## HSP60 – Chaperonin HSP60, mitochondrial, Trypanosoma cruzi

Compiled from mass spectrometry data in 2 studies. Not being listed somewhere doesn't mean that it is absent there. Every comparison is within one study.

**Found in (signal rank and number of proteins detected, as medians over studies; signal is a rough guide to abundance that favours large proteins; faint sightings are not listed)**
- cultured cells	rank 11 of 1900 (1 study)
- cultured cells	rank 15 of 1900 (1 study)
- trypomastigotes	rank 43 of 500 (1 study)